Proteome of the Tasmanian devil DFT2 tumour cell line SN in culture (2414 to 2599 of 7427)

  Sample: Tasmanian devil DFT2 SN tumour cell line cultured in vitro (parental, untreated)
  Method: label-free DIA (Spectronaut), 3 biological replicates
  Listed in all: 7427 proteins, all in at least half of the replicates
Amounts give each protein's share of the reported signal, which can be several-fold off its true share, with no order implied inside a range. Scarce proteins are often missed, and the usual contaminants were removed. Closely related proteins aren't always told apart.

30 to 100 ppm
Gene name,Name
A0A7N4P8I4,Glutamine amidotransferase type-2 domain-containing protein
ACAD8,Acyl-CoA dehydrogenase family member 8
ACSBG2,AMP-dependent synthetase/ligase domain-containing protein
AP3S1,Adaptor related protein complex 3 subunit sigma 1
APMAP,Adipocyte plasma membrane-associated protein
ARFIP2,ADP ribosylation factor interacting protein 2
ARHGDIG,Rho GDP dissociation inhibitor gamma
ARID1A,AT-rich interaction domain 1A
ARMT1,Sugar phosphate phosphatase
ARSA,Arylsulfatase A
ASPM,Assembly factor for spindle microtubules
ATL3,Atlastin GTPase 3
ATP23,Mitochondrial inner membrane protease ATP23
ATP6AP1,ATPase H+ transporting accessory protein 1
ATP6AP2,Renin receptor
ATR,Serine/threonine-protein kinase ATR
BCL2L13,BCL2 like 13
BICD1,BICD cargo adaptor 1
BPNT2,"3'(2'), 5'-bisphosphate nucleotidase 2"
CASK,Calcium/calmodulin dependent serine protein kinase
CFDP1,Craniofacial development protein 1
CLCC1,Chloride channel CLIC-like protein 1
CLEC16A,C-type lectin domain containing 16A
CLN5,CLN5 intracellular trafficking protein
CLPX,Caseinolytic mitochondrial matrix peptidase chaperone subunit X
COL5A1,Collagen type V alpha 1 chain
CORO7,Coronin
CPXM1,"Carboxypeptidase X, M14 family member 1"
CREBBP,histone acetyltransferase
CTBS,Chitobiase
CYTH1,Cytohesin 1
CZIB,CXXC motif containing zinc binding protein
DBR1,Debranching RNA lariats 1
DCAF4,Uncharacterized protein
DCTN5,Dynactin subunit 5
EML1,EMAP like 1
ENAH,ENAH actin regulator
ENPP1,SMB domain-containing protein
ENY2,Transcription and mRNA export factor ENY2
ERAP1,Endoplasmic reticulum aminopeptidase 1
EXOSC10,Exosome component 10
FAAP100,FA core complex associated protein 100
FAM151B,FYVE-type domain-containing protein
FANCI,FA complementation group I
FHL3,Four and a half LIM domains 3
FKBP8,peptidylprolyl isomerase
FMNL1,Formin like 1
FTSJ3,pre-rRNA processing protein FTSJ3
G3VB27,Spliceosome-associated protein CWC15 homolog
GAB1,GRB2 associated binding protein 1
GABPA,GA binding protein transcription factor subunit alpha
GALNT2,Polypeptide N-acetylgalactosaminyltransferase
GBF1,Golgi brefeldin A resistant guanine nucleotide exchange factor 1
GFRA2,GDNF family receptor alpha-2
GIT2,GIT ArfGAP 2
GLB1,Beta-galactosidase
GLMP,Glycosylated lysosomal membrane protein
GLUL,Glutamine synthetase
GNA13,G protein subunit alpha 13
GOLIM4,Golgi integral membrane protein 4
GORASP2,Golgi reassembly stacking protein 2
GOSR1,Golgi SNAP receptor complex member 1
GPHN,Gephyrin
GPKOW,G-patch domain and KOW motifs-containing protein
GTF2A1,General transcription factor IIA subunit 1
GTF2F2,General transcription factor IIF subunit 2
GTPBP3,"GTP binding protein 3, mitochondrial"
HCLS1,Hematopoietic cell-specific Lyn substrate 1
HSD17B11,Hydroxysteroid 17-beta dehydrogenase 11
IGFBPL1,Uncharacterized protein
INF2,Inverted formin 2
IRF2BP2,Interferon regulatory factor 2 binding protein 2
ISCA2,Iron-sulfur cluster assembly 2
KDM2A,Lysine demethylase 2A
KIFC1,Kinesin-like protein
KNTC1,Kinetochore associated 1
KPNA1,Importin subunit alpha
LEMD3,LEM domain containing 3
LLPH,Protein LLP homolog
LOC100914950,AAA+ ATPase domain-containing protein
LOC100915670,Transferrin-like domain-containing protein
LOC100920900,Sushi domain-containing protein
LOC100921442,LRR binding FLII interacting protein 1
LOC100927108,NADP-dependent oxidoreductase domain-containing protein
LOC100928456,GB1/RHD3-type G domain-containing protein
LOC100932783,NADP-dependent oxidoreductase domain-containing protein
MAP1LC3B,Microtubule associated protein 1 light chain 3 beta
MARK3,non-specific serine/threonine protein kinase
MEMO1,Protein MEMO1
MERTK,receptor protein-tyrosine kinase
MPC2,Mitochondrial pyruvate carrier
MRPL13,Mitochondrial ribosomal protein L13
MRPL14,Mitochondrial ribosomal protein L14
MRPS17,Mitochondrial ribosomal protein S17
MRPS2,Mitochondrial ribosomal protein S2
MRPS28,Mitochondrial ribosomal protein S28
MTSS1,MTSS I-BAR domain containing 1
MVK,Mevalonate kinase
MXRA8,Matrix remodeling-associated protein 8
NAA40,N-alpha-acetyltransferase 40
NCAPG,Non-SMC condensin I complex subunit G
NDUFA6,NADH dehydrogenase [ubiquinone] 1 alpha subcomplex subunit 6
NEK7,NIMA related kinase 7
NEMF,Nuclear export mediator factor
NKRF,NFKB repressing factor
NPM3,Nucleophosmin/nucleoplasmin 3
NRBP2,Nuclear receptor binding protein 2
NUBP2,Cytosolic Fe-S cluster assembly factor NUBP2
OCIAD1,OCIA domain-containing protein 1
OTULIN,OTU deubiquitinase with linear linkage specificity
P2RY11,Uncharacterized protein
PAAF1,Proteasomal ATPase associated factor 1
PARVA,Parvin alpha
PARVB,Parvin beta
PDCD10,Programmed cell death 10
PDS5A,PDS5 cohesin associated factor A
PIEZO2,Piezo-type mechanosensitive ion channel component
PLCB3,"1-phosphatidylinositol 4,5-bisphosphate phosphodiesterase"
PLEKHF2,Pleckstrin homology and FYVE domain containing 2
PLP1,Proteolipid protein 1
PLPP6,Phospholipid phosphatase 6
POLR1E,RNA polymerase I subunit E
PRIM1,DNA primase
PRKAG2,Protein kinase AMP-activated non-catalytic subunit gamma 2
PRMT3,Protein arginine methyltransferase 3
PRPF3,U4/U6 small nuclear ribonucleoprotein Prp3
PRRC2B,Proline rich coiled-coil 2B
PTCD3,Small ribosomal subunit protein mS39
RAB22A,"RAB22A, member RAS oncogene family"
RAB4A,Ras-related protein Rab-4
RAB4B,Ras-related protein Rab-4
RABEP2,"Rabaptin, RAB GTPase binding effector protein 2"
RABGGTA,Geranylgeranyl transferase type-2 subunit alpha
RABL6,"RAB, member RAS oncogene family like 6"
RER1,Protein RER1
RGCC,Regulator of cell cycle
RO60,"Ro60, Y RNA binding protein"
RPAP3,RNA-polymerase II-associated protein 3-like C-terminal domain-containing protein
RRAGC,Ras-related GTP-binding protein
RRS1,Ribosome biogenesis regulatory protein
RTCA,RNA 3'-terminal-phosphate cyclase (ATP)
SEH1L,SEH1 like nucleoporin
SIL1,SIL1 nucleotide exchange factor
SKIC2,Ski2 like RNA helicase
SLC30A7,Zinc transporter
SLC7A1,Solute carrier family 7 member 1
SNX8,Sorting nexin 8
SOX10,SRY-box transcription factor 10
SPRYD4,SPRY domain containing 4
SPTLC2,Serine palmitoyltransferase long chain base subunit 2
SRA1,Steroid receptor RNA activator 1
SRPRA,SRP receptor subunit alpha
STAG1,Cohesin subunit SA
STAT5B,Signal transducer and activator of transcription
STX5,Syntaxin 5
SUDS3,"SDS3 homolog, SIN3A corepressor complex component"
SUSD2,Sushi domain containing 2
SYNGR1,Synaptogyrin
SYNJ2BP,PDZ domain-containing protein
TACC1,Transforming acidic coiled-coil containing protein 1
TAF15,TATA-box binding protein associated factor 15
TBC1D22A,Rab-GAP TBC domain-containing protein
TIMM13,Tim10-like domain-containing protein
TM9SF1,Transmembrane 9 superfamily member
TMEM165,GDT1 family protein
TMTC2,dolichyl-phosphate-mannose--protein mannosyltransferase
TOMM22,Mitochondrial import receptor subunit TOM22 homolog
TRAPPC3,Trafficking protein particle complex 3
TRIM25,Tripartite motif containing 25
TRIM26,Tripartite motif containing 26
TSNAX,Translin associated factor X
TSR2,Pre-rRNA-processing protein TSR2 homolog
TWF2,Twinfilin actin binding protein 2
UBE2O,Ubiquitin conjugating enzyme E2 O
UBE2Q1,Ubiquitin conjugating enzyme E2 Q1
USP48,Ubiquitin carboxyl-terminal hydrolase 48
USP8,Ubiquitin specific peptidase 8
UTP15,U3 small nucleolar RNA-associated protein 15 homolog
UTP6,UTP6 small subunit processome component
UXS1,UDP-glucuronic acid decarboxylase 1
VASP,Vasodilator stimulated phosphoprotein
WDR36,Uncharacterized protein
WIZ,C2H2-type domain-containing protein
ZBTB10,Zinc finger and BTB domain containing 10
ZBTB20,Zinc finger and BTB domain containing 20
ZC3H7B,Zinc finger CCCH-type containing 7B